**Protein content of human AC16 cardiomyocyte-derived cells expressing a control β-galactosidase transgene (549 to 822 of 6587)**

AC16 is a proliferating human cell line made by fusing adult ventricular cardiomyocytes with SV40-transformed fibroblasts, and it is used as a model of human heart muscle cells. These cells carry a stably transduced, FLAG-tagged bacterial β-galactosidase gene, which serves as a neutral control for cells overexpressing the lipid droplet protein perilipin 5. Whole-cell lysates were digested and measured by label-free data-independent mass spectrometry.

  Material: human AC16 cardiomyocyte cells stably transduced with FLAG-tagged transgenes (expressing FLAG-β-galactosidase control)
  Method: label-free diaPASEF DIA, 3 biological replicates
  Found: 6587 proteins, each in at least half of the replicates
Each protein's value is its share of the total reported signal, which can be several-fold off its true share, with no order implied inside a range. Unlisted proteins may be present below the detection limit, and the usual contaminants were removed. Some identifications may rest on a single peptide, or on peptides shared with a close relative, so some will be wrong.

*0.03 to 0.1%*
{"symbol": "ABCF1", "name": "ATP-binding cassette sub-family F member 1"}
{"symbol": "ACADM", "name": "Medium-chain specific acyl-CoA dehydrogenase, mitochondrial"}
{"symbol": "ACAT1", "name": "Acetyl-CoA acetyltransferase, mitochondrial"}
{"symbol": "ACO2", "name": "Aconitate hydratase, mitochondrial"}
{"symbol": "ACOT9", "name": "Acyl-coenzyme A thioesterase 9, mitochondrial"}
{"symbol": "AHSA1", "name": "Activator of 90 kDa heat shock protein ATPase homolog 1"}
{"symbol": "AIP", "name": "AH receptor-interacting protein"}
{"symbol": "AK1", "name": "Adenylate kinase isoenzyme 1"}
{"symbol": "ALDH18A1", "name": "Delta-1-pyrroline-5-carboxylate synthase"}
{"symbol": "ANP32E", "name": "Acidic leucine-rich nuclear phosphoprotein 32 family member E"}
{"symbol": "ANXA7", "name": "Annexin A7"}
{"symbol": "AP2B1", "name": "AP-2 complex subunit beta"}
{"symbol": "APEX1", "name": "DNA repair nuclease/redox regulator APEX1"}
{"symbol": "API5", "name": "Apoptosis inhibitor 5"}
{"symbol": "ARCN1", "name": "Coatomer subunit delta"}
{"symbol": "ARL6IP1", "name": "ADP-ribosylation factor-like protein 6-interacting protein 1"}
{"symbol": "ASNS", "name": "Asparagine synthetase [glutamine-hydrolyzing]"}
{"symbol": "ASPH", "name": "Aspartyl/asparaginyl beta-hydroxylase"}
{"symbol": "ATP5ME", "name": "ATP synthase F(0) complex subunit e, mitochondrial"}
{"symbol": "ATP5PD", "name": "ATP synthase peripheral stalk subunit d, mitochondrial"}
{"symbol": "ATP6V1B2", "name": "V-type proton ATPase subunit B, brain isoform"}
{"symbol": "BANF1", "name": "Barrier-to-autointegration factor"}
{"symbol": "BAX", "name": "Apoptosis regulator BAX"}
{"symbol": "CACYBP", "name": "Calcyclin-binding protein"}
{"symbol": "CAPRIN1", "name": "Caprin-1"}
{"symbol": "CD44", "name": "CD44 antigen"}
{"symbol": "CDC42", "name": "Cell division control protein 42 homolog"}
{"symbol": "CLIC4", "name": "Chloride intracellular channel protein 4"}
{"symbol": "CNPY2", "name": "Protein canopy homolog 2"}
{"symbol": "COLGALT1", "name": "Procollagen galactosyltransferase 1"}
{"symbol": "COPB1", "name": "Coatomer subunit beta"}
{"symbol": "COPB2", "name": "Coatomer subunit beta'"}
{"symbol": "COPZ1", "name": "Coatomer subunit zeta-1"}
{"symbol": "CPNE1", "name": "Copine-1"}
{"symbol": "CPNE3", "name": "Copine-3"}
{"symbol": "CTSD", "name": "Cathepsin D"}
{"symbol": "CTTN", "name": "Src substrate cortactin"}
{"symbol": "CUTA", "name": "Protein CutA"}
{"symbol": "DBI", "name": "Acyl-CoA-binding protein"}
{"symbol": "DDX21", "name": "Nucleolar RNA helicase 2"}
{"symbol": "DERL1", "name": "Derlin-1"}
{"symbol": "DHX15", "name": "ATP-dependent RNA helicase DHX15"}
{"symbol": "DIABLO", "name": "Diablo IAP-binding mitochondrial protein"}
{"symbol": "DNAJA1", "name": "DnaJ homolog subfamily A member 1"}
{"symbol": "DR1", "name": "Protein Dr1"}
{"symbol": "DYNC1LI2", "name": "Cytoplasmic dynein 1 light intermediate chain 2"}
{"symbol": "DYNLL1", "name": "Dynein light chain 1, cytoplasmic"}
{"symbol": "ECHS1", "name": "Enoyl-CoA hydratase, mitochondrial"}
{"symbol": "ECI1", "name": "Enoyl-CoA delta isomerase 1, mitochondrial"}
{"symbol": "EIF2S2", "name": "Eukaryotic translation initiation factor 2 subunit 2"}
{"symbol": "EIF2S3", "name": "Eukaryotic translation initiation factor 2 subunit 3"}
{"symbol": "EIF3F", "name": "Eukaryotic translation initiation factor 3 subunit F"}
{"symbol": "EIF3G", "name": "Eukaryotic translation initiation factor 3 subunit G"}
{"symbol": "EIF3I", "name": "Eukaryotic translation initiation factor 3 subunit I"}
{"symbol": "EIF3K", "name": "Eukaryotic translation initiation factor 3 subunit K"}
{"symbol": "EIF3L", "name": "Eukaryotic translation initiation factor 3 subunit L"}
{"symbol": "EIF5", "name": "Eukaryotic translation initiation factor 5"}
{"symbol": "ELAVL1", "name": "ELAV-like protein 1"}
{"symbol": "EPRS1", "name": "Bifunctional glutamate/proline--tRNA ligase"}
{"symbol": "ETF1", "name": "Eukaryotic peptide chain release factor subunit 1"}
{"symbol": "ETFA", "name": "Electron transfer flavoprotein subunit alpha, mitochondrial"}
{"symbol": "ETFB", "name": "Electron transfer flavoprotein subunit beta"}
{"symbol": "FTH1", "name": "Ferritin heavy chain"}
{"symbol": "GART", "name": "Trifunctional purine biosynthetic protein adenosine-3"}
{"symbol": "GDI1", "name": "Rab GDP dissociation inhibitor alpha"}
{"symbol": "GET3", "name": "ATPase GET3"}
{"symbol": "GLRX3", "name": "Glutaredoxin-3"}
{"symbol": "GLS", "name": "Glutaminase kidney isoform, mitochondrial"}
{"symbol": "GLUD1", "name": "Glutamate dehydrogenase 1, mitochondrial"}
{"symbol": "GOT1", "name": "Aspartate aminotransferase, cytoplasmic"}
{"symbol": "HEXB", "name": "Beta-hexosaminidase subunit beta"}
{"symbol": "HINT1", "name": "Adenosine 5'-monophosphoramidase HINT1"}
{"symbol": "HM13", "name": "Signal peptide peptidase"}
{"symbol": "HNRNPF", "name": "Heterogeneous nuclear ribonucleoprotein F"}
{"symbol": "HP1BP3", "name": "Heterochromatin protein 1-binding protein 3"}
{"symbol": "JPT2", "name": "Jupiter microtubule associated homolog 2"}
{"symbol": "KARS1", "name": "Lysine--tRNA ligase"}
{"symbol": "KIF5B", "name": "Kinesin-1 heavy chain"}
{"symbol": "KRT19", "name": "Keratin, type I cytoskeletal 19"}
{"symbol": "LMAN1", "name": "Protein ERGIC-53"}
{"symbol": "LMAN2", "name": "Vesicular integral-membrane protein VIP36"}
{"symbol": "LSM4", "name": "U6 snRNA-associated Sm-like protein LSm4"}
{"symbol": "MCM2", "name": "DNA replication licensing factor MCM2"}
{"symbol": "MCM6", "name": "DNA replication licensing factor MCM6"}
{"symbol": "MRPL12", "name": "Large ribosomal subunit protein bL12m"}
{"symbol": "MTA2", "name": "Metastasis-associated protein MTA2"}
{"symbol": "NARS1", "name": "Asparagine--tRNA ligase, cytoplasmic"}
{"symbol": "NCEH1", "name": "Neutral cholesterol ester hydrolase 1"}
{"symbol": "NDUFV2", "name": "NADH dehydrogenase [ubiquinone] flavoprotein 2, mitochondrial"}
{"symbol": "NPEPPS", "name": "Puromycin-sensitive aminopeptidase"}
{"symbol": "NSF", "name": "Vesicle-fusing ATPase"}
{"symbol": "NUCB2", "name": "Nucleobindin-2"}
{"symbol": "OLA1", "name": "Obg-like ATPase 1"}
{"symbol": "P0DN76", "name": ""}
{"symbol": "PABPC4", "name": "Polyadenylate-binding protein 4"}
{"symbol": "PAFAH1B3", "name": "Platelet-activating factor acetylhydrolase IB subunit alpha1"}
{"symbol": "PDHA1", "name": "Pyruvate dehydrogenase E1 component subunit alpha, somatic form, mitochondrial"}
{"symbol": "PDLIM5", "name": "PDZ and LIM domain protein 5"}
{"symbol": "PPP1CA", "name": "Serine/threonine-protein phosphatase PP1-alpha catalytic subunit"}
{"symbol": "PPP1CB", "name": "Serine/threonine-protein phosphatase PP1-beta catalytic subunit"}
{"symbol": "PPP1CC", "name": "Serine/threonine-protein phosphatase PP1-gamma catalytic subunit"}
{"symbol": "PRDX2", "name": "Peroxiredoxin-2"}
{"symbol": "PRPF19", "name": "Pre-mRNA-processing factor 19"}
{"symbol": "PSMB1", "name": "Proteasome subunit beta type-1"}
{"symbol": "PSMB4", "name": "Proteasome subunit beta type-4"}
{"symbol": "PSMC1", "name": "26S proteasome regulatory subunit 4"}
{"symbol": "PSMC4", "name": "26S proteasome regulatory subunit 6B"}
{"symbol": "PSMC5", "name": "26S proteasome regulatory subunit 8"}
{"symbol": "PSMD14", "name": "26S proteasome non-ATPase regulatory subunit 14"}
{"symbol": "PSMD3", "name": "26S proteasome non-ATPase regulatory subunit 3"}
{"symbol": "PSMD6", "name": "26S proteasome non-ATPase regulatory subunit 6"}
{"symbol": "PSMD7", "name": "26S proteasome non-ATPase regulatory subunit 7"}
{"symbol": "PSME3", "name": "Proteasome activator complex subunit 3"}
{"symbol": "PTMS", "name": "Parathymosin"}
{"symbol": "PTPN1", "name": "Tyrosine-protein phosphatase non-receptor type 1"}
{"symbol": "RAB14", "name": "Ras-related protein Rab-14"}
{"symbol": "RAB18", "name": "Ras-related protein Rab-18"}
{"symbol": "RAB6A", "name": "Ras-related protein Rab-6A"}
{"symbol": "RANGAP1", "name": "Ran GTPase-activating protein 1"}
{"symbol": "RBBP7", "name": "Histone-binding protein RBBP7"}
{"symbol": "RPA1", "name": "Replication protein A 70 kDa DNA-binding subunit"}
{"symbol": "RPA2", "name": "Replication protein A 32 kDa subunit"}
{"symbol": "RPL35A", "name": "Large ribosomal subunit protein eL33"}
{"symbol": "RPLP1", "name": "Large ribosomal subunit protein P1"}
{"symbol": "RRBP1", "name": "Ribosome-binding protein 1"}
{"symbol": "RUVBL2", "name": "RuvB-like 2"}
{"symbol": "SARNP", "name": "SAP domain-containing ribonucleoprotein"}
{"symbol": "SCAMP3", "name": "Secretory carrier-associated membrane protein 3"}
{"symbol": "SDHB", "name": "Succinate dehydrogenase [ubiquinone] iron-sulfur subunit, mitochondrial"}
{"symbol": "SEC11A", "name": "Signal peptidase complex catalytic subunit SEC11A"}
{"symbol": "SEC61A1", "name": "Protein transport protein Sec61 subunit alpha isoform 1"}
{"symbol": "SEPTIN11", "name": "Septin-11"}
{"symbol": "SF3B1", "name": "Splicing factor 3B subunit 1"}
{"symbol": "SFXN1", "name": "Sideroflexin-1"}
{"symbol": "SKP1", "name": "S-phase kinase-associated protein 1"}
{"symbol": "SLC1A5", "name": "Neutral amino acid transporter B(0)"}
{"symbol": "SPTAN1", "name": "Spectrin alpha chain, non-erythrocytic 1"}
{"symbol": "SRP14", "name": "Signal recognition particle 14 kDa protein"}
{"symbol": "SRSF6", "name": "Serine/arginine-rich splicing factor 6"}
{"symbol": "SSBP1", "name": "Single-stranded DNA-binding protein, mitochondrial"}
{"symbol": "SSR1", "name": "Translocon-associated protein subunit alpha"}
{"symbol": "STRAP", "name": "Serine-threonine kinase receptor-associated protein"}
{"symbol": "STT3A", "name": "Dolichyl-diphosphooligosaccharide--protein glycosyltransferase subunit STT3A"}
{"symbol": "SUPT16H", "name": "FACT complex subunit SPT16"}
{"symbol": "SURF4", "name": "Surfeit locus protein 4"}
{"symbol": "TARDBP", "name": "TAR DNA-binding protein 43"}
{"symbol": "TCEA1", "name": "Transcription elongation factor A protein 1"}
{"symbol": "TMX1", "name": "Thioredoxin-related transmembrane protein 1"}
{"symbol": "TOP1", "name": "DNA topoisomerase 1"}
{"symbol": "TPR", "name": "Nucleoprotein TPR"}
{"symbol": "UBE2L3", "name": "Ubiquitin-conjugating enzyme E2 L3"}
{"symbol": "UGGT1", "name": "UDP-glucose:glycoprotein glucosyltransferase 1"}
{"symbol": "UQCRC2", "name": "Cytochrome b-c1 complex subunit 2, mitochondrial"}
{"symbol": "UROD", "name": "Uroporphyrinogen decarboxylase"}
{"symbol": "VAPB", "name": "Vesicle-associated membrane protein-associated protein B/C"}
{"symbol": "VARS1", "name": "Valine--tRNA ligase"}
{"symbol": "VPS35", "name": "Vacuolar protein sorting-associated protein 35"}
{"symbol": "VTA1", "name": "Vacuolar protein sorting-associated protein VTA1 homolog"}
{"symbol": "ZNF207", "name": "BUB3-interacting and GLEBS motif-containing protein ZNF207"}

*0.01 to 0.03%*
{"gene": "ABCF2", "protein_name": "ATP-binding cassette sub-family F member 2"}
{"gene": "ACSL4", "protein_name": "Long-chain-fatty-acid--CoA ligase 4"}
{"gene": "ACTR3", "protein_name": "Actin-related protein 3"}
{"gene": "AIFM1", "protein_name": "Apoptosis-inducing factor 1, mitochondrial"}
{"gene": "AK4", "protein_name": "Adenylate kinase 4, mitochondrial"}
{"gene": "AKR1B1", "protein_name": "Aldo-keto reductase family 1 member B1"}
{"gene": "ALDH7A1", "protein_name": "Alpha-aminoadipic semialdehyde dehydrogenase"}
{"gene": "ALDH9A1", "protein_name": "4-trimethylaminobutyraldehyde dehydrogenase"}
{"gene": "ANXA11", "protein_name": "Annexin A11"}
{"gene": "ARL3", "protein_name": "ADP-ribosylation factor-like protein 3"}
{"gene": "ARPC2", "protein_name": "Actin-related protein 2/3 complex subunit 2"}
{"gene": "ARPC3", "protein_name": "Actin-related protein 2/3 complex subunit 3"}
{"gene": "ATAD3A", "protein_name": "ATPase family AAA domain-containing protein 3A"}
{"gene": "BLMH", "protein_name": "Bleomycin hydrolase"}
{"gene": "CARHSP1", "protein_name": "Calcium-regulated heat-stable protein 1"}
{"gene": "CAST", "protein_name": "Calpastatin"}
{"gene": "CEPT1", "protein_name": "Choline/ethanolaminephosphotransferase 1"}
{"gene": "COL1A1", "protein_name": "Collagen alpha-1(I) chain"}
{"gene": "COPG1", "protein_name": "Coatomer subunit gamma-1"}
{"gene": "COPS3", "protein_name": "COP9 signalosome complex subunit 3"}
{"gene": "DCTN2", "protein_name": "Dynactin subunit 2"}
{"gene": "DDB1", "protein_name": "DNA damage-binding protein 1"}
{"gene": "DDX1", "protein_name": "ATP-dependent RNA helicase DDX1"}
{"gene": "DNM2", "protein_name": "Dynamin-2"}
{"gene": "DPM1", "protein_name": "Dolichol-phosphate mannosyltransferase subunit 1"}
{"gene": "DPYSL3", "protein_name": "Dihydropyrimidinase-related protein 3"}
{"gene": "DTYMK", "protein_name": "Thymidylate kinase"}
{"gene": "DYNC1I2", "protein_name": "Cytoplasmic dynein 1 intermediate chain 2"}
{"gene": "ECH1", "protein_name": "Delta(3,5)-Delta(2,4)-dienoyl-CoA isomerase, mitochondrial"}
{"gene": "EDF1", "protein_name": "Endothelial differentiation-related factor 1"}
{"gene": "EEF1E1", "protein_name": "Eukaryotic translation elongation factor 1 epsilon-1"}
{"gene": "EIF1", "protein_name": "Eukaryotic translation initiation factor 1"}
{"gene": "EIF1AX", "protein_name": "Eukaryotic translation initiation factor 1A, X-chromosomal"}
{"gene": "EIF3H", "protein_name": "Eukaryotic translation initiation factor 3 subunit H"}
{"gene": "EMC1", "protein_name": "ER membrane protein complex subunit 1"}
{"gene": "ENO2", "protein_name": "Gamma-enolase"}
{"gene": "ERLIN2", "protein_name": "Erlin-2"}
{"gene": "ESD", "protein_name": "S-formylglutathione hydrolase"}
{"gene": "FAM50A", "protein_name": "Protein FAM50A"}
{"gene": "FARSB", "protein_name": "Phenylalanine--tRNA ligase beta subunit"}
{"gene": "FKBP3", "protein_name": "Peptidyl-prolyl cis-trans isomerase FKBP3"}
{"gene": "FSCN1", "protein_name": "Fascin"}
{"gene": "FXR2", "protein_name": "RNA-binding protein FXR2"}
{"gene": "GORASP2", "protein_name": "Golgi reassembly-stacking protein 2"}
{"gene": "H1-0", "protein_name": "Histone H1.0"}
{"gene": "HACD3", "protein_name": "Very-long-chain (3R)-3-hydroxyacyl-CoA dehydratase 3"}
{"gene": "HDGF", "protein_name": "Hepatoma-derived growth factor"}
{"gene": "HNRNPDL", "protein_name": "Heterogeneous nuclear ribonucleoprotein D-like"}
{"gene": "HSD17B10", "protein_name": "3-hydroxyacyl-CoA dehydrogenase type-2"}
{"gene": "HSD17B12", "protein_name": "Very-long-chain 3-oxoacyl-CoA reductase"}
{"gene": "IGF2BP1", "protein_name": "Insulin-like growth factor 2 mRNA-binding protein 1"}
{"gene": "ILK", "protein_name": "Scaffold protein ILK"}
{"gene": "ITGA5", "protein_name": "Integrin alpha-5"}
{"gene": "LAMP1", "protein_name": "Lysosome-associated membrane glycoprotein 1"}
{"gene": "LAP3", "protein_name": "Cytosol aminopeptidase"}
{"gene": "LUC7L2", "protein_name": "Putative RNA-binding protein Luc7-like 2"}
{"gene": "MAP1B", "protein_name": "Microtubule-associated protein 1B"}
{"gene": "MBOAT7", "protein_name": "Membrane-bound acylglycerophosphatidylinositol O-acyltransferase MBOAT7"}
{"gene": "MCM4", "protein_name": "DNA replication licensing factor MCM4"}
{"gene": "MVP", "protein_name": "Major vault protein"}
{"gene": "MYDGF", "protein_name": "Myeloid-derived growth factor"}
{"gene": "NIBAN2", "protein_name": "Protein Niban 2"}
{"gene": "NUDT21", "protein_name": "Cleavage and polyadenylation specificity factor subunit 5"}
{"gene": "OGDH", "protein_name": "2-oxoglutarate dehydrogenase complex component E1"}
{"gene": "PDCD6IP", "protein_name": "Programmed cell death 6-interacting protein"}
{"gene": "PDHB", "protein_name": "Pyruvate dehydrogenase E1 component subunit beta, mitochondrial"}
{"gene": "PEA15", "protein_name": "Astrocytic phosphoprotein PEA-15"}
{"gene": "PGAM5", "protein_name": "Serine/threonine-protein phosphatase PGAM5, mitochondrial"}
{"gene": "PGLS", "protein_name": "6-phosphogluconolactonase"}
{"gene": "PLOD1", "protein_name": "Procollagen-lysine,2-oxoglutarate 5-dioxygenase 1"}
{"gene": "PLP2", "protein_name": "Proteolipid protein 2"}
{"gene": "PPIF", "protein_name": "Peptidyl-prolyl cis-trans isomerase F, mitochondrial"}
{"gene": "PPM1G", "protein_name": "Protein phosphatase 1G"}
{"gene": "PPT1", "protein_name": "Palmitoyl-protein thioesterase 1"}
{"gene": "PRDX4", "protein_name": "Peroxiredoxin-4"}
{"gene": "PSAT1", "protein_name": "Phosphoserine aminotransferase"}
{"gene": "PSMB3", "protein_name": "Proteasome subunit beta type-3"}
{"gene": "PSMD13", "protein_name": "26S proteasome non-ATPase regulatory subunit 13"}
{"gene": "PTGES3", "protein_name": "Prostaglandin E synthase 3"}
{"gene": "QARS1", "protein_name": "Glutamine--tRNA ligase"}
{"gene": "RBMX", "protein_name": "RNA-binding motif protein, X chromosome"}
{"gene": "RFC5", "protein_name": "Replication factor C subunit 5"}
{"gene": "RNPEP", "protein_name": "Aminopeptidase B"}
{"gene": "RPA3", "protein_name": "Replication protein A 14 kDa subunit"}
{"gene": "RPS27L", "protein_name": "Ribosomal protein eS27-like"}
{"gene": "S100A13", "protein_name": "Protein S100-A13"}
{"gene": "SLC25A1", "protein_name": "Tricarboxylate transport protein, mitochondrial"}
{"gene": "SLC25A24", "protein_name": "Mitochondrial adenyl nucleotide antiporter SLC25A24"}
{"gene": "SLC7A5", "protein_name": "Large neutral amino acids transporter small subunit 1"}
{"gene": "SMC2", "protein_name": "Structural maintenance of chromosomes protein 2"}
{"gene": "SNRNP200", "protein_name": "U5 small nuclear ribonucleoprotein 200 kDa helicase"}
{"gene": "SNRPA", "protein_name": "U1 small nuclear ribonucleoprotein A"}
{"gene": "SNRPA1", "protein_name": "U2 small nuclear ribonucleoprotein A'"}
{"gene": "SOD2", "protein_name": "Superoxide dismutase [Mn], mitochondrial"}
{"gene": "SPTBN1", "protein_name": "Spectrin beta chain, non-erythrocytic 1"}
{"gene": "SQSTM1", "protein_name": "Sequestosome-1"}
{"gene": "SRPRB", "protein_name": "Signal recognition particle receptor subunit beta"}
{"gene": "SRSF2", "protein_name": "Serine/arginine-rich splicing factor 2"}
{"gene": "SRSF9", "protein_name": "Serine/arginine-rich splicing factor 9"}
{"gene": "TBCB", "protein_name": "Tubulin-folding cofactor B"}
{"gene": "TFG", "protein_name": "Protein TFG"}
{"gene": "TMED9", "protein_name": "Transmembrane emp24 domain-containing protein 9"}
{"gene": "TNPO1", "protein_name": "Transportin-1"}
{"gene": "TOMM20", "protein_name": "Mitochondrial import receptor subunit TOM20 homolog"}
{"gene": "TPM2", "protein_name": "Tropomyosin beta chain"}
{"gene": "TSFM", "protein_name": "Elongation factor Ts, mitochondrial"}
{"gene": "TXNDC12", "protein_name": "Thioredoxin domain-containing protein 12"}
{"gene": "UGP2", "protein_name": "UTP--glucose-1-phosphate uridylyltransferase"}
{"gene": "UPF1", "protein_name": "Regulator of nonsense transcripts 1"}
{"gene": "UQCRB", "protein_name": "Cytochrome b-c1 complex subunit 7"}
{"gene": "USP14", "protein_name": "Ubiquitin carboxyl-terminal hydrolase 14"}
{"gene": "VAMP3", "protein_name": "Vesicle-associated membrane protein 3"}
{"gene": "VPS4B", "protein_name": "Vacuolar protein sorting-associated protein 4B"}
{"gene": "XPO1", "protein_name": "Exportin-1"}
{"gene": "YBX3", "protein_name": "Y-box-binding protein 3"}